# Diablo (Uncharacterized protein), Cavia porcellus [H0UZM4]

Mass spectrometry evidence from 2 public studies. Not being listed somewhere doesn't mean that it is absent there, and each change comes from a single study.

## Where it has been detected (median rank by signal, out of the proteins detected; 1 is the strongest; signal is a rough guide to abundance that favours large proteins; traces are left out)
• sclera [#2400 of 6100 (1 study)]
• choroid [#2700 of 6700 (1 study)]
• retina [#3300 of 6600 (1 study)]

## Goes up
• aortic constriction plus isoproterenol heart failure vs sham control [left ventricle free wall of guinea pig hearts]: 1.3-fold (n=4)